## ptgs1 prostaglandin-endoperoxide synthase 1 in Danio rerio [ENSDARP00000104772]

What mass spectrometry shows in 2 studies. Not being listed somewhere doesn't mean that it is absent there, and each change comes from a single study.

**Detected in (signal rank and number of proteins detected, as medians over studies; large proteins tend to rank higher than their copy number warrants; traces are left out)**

  atrium  rank 2500 of 5300 (1 study)
  ventricle  rank 2500 of 5000 (1 study)
  larval trunk  rank 3000 of 5700 (1 study)